**DNPEP (Aspartyl aminopeptidase), Sus scrofa**

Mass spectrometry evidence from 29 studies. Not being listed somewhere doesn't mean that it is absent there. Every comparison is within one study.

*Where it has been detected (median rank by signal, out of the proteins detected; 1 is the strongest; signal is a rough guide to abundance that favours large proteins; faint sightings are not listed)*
• pancreas | #590 of 6500 (2 studies, 560 to 620)
• peripheral blood mononuclear cells | #480 of 2800 (1 study)
• jejunum | #600 of 3500 (1 study)
• right ventricle | #760 of 5000 (1 study)
• sperm | #430 of 1500 (2 studies, 340 to 520)
• kidney | #640 of 3300 (1 study)
• right atrium | #800 of 5200 (1 study)
• left atrium | #820 of 5200 (1 study)
• left ventricle | #800 of 5000 (1 study)
• sperm | #490 of 1700 (1 study)
• liver | #770 of 3700 (2 studies, 680 to 870)
• longissimus dorsi muscle | #990 of 5100 (1 study)
• lung | #1000 of 4600 (1 study)
• jejunum | #560 of 1300 (1 study)
• lung | #1000 of 4200 (2 studies, 920 to 1200)
• caudate nucleus | #1200 of 5100 (1 study)
• cerebral cortex | #1100 of 4600 (1 study)
• small intestine submucosa | #630 of 1300 (1 study)
• lung lower lobe | #1100 of 3200 (1 study)
• artery | #930 of 2100 (1 study)
• lung upper lobe | #1100 of 2900 (1 study)
• heart left ventricle | #1000 of 2400 (2 studies, 870 to 1200)
• jejunum (Sus scrofa domesticus with Porcine epidemic diarrhea virus) | #770 of 1300 (1 study)
• heart | #1100 of 2400 (1 study)
• duodenum | #1300 of 3500 (1 study)
• vocal fold | #900 of 1600 (1 study)
• pancreatic ductal organoids | #2100 of 8300 (1 study)
• fermented sausage (Sus scrofa with Lactococcus lactis) | #1100 of 1900 (1 study)
• stomach pylorus | #1300 of 3000 (1 study)
• endometrium | #1800 of 5100 (1 study)
• ileum | #1400 of 3300 (1 study)
• anterior pituitary cells | #2000 of 6400 (1 study)
• breast | #1400 of 2200 (1 study)
• airway leukocytes | #1600 of 2400 (1 study)
• proximal colon | #2400 of 3500 (1 study)

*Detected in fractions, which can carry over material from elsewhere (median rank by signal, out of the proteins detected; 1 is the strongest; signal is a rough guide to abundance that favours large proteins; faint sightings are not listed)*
• liver, microsomes | #330 of 1600 (1 study)

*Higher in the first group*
• longissimus dorsi muscle of large-body Lijiang pigs | 6 months vs 0 months old, large-body Lijiang pigs | 2.3× (n=3)
• longissimus dorsi muscle of small-body Lijiang pigs | 6 months vs 0 months old, small-body Lijiang pigs | 2.4× (n=3)

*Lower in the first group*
• jejunum of 7-day-old piglets | PEDV infection vs uninfected control | 1.7× (n=7)
• skeletal muscle (tibialis cranialis) of 3.5-month-old pigs | Duchenne muscular dystrophy model (DMD exon 52 deletion) vs wild type | 2.2× (n=3)

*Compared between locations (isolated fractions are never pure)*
• gastrointestinal mucus of adult pig | jejunum vs proximal colon | 1.4× higher (n=3)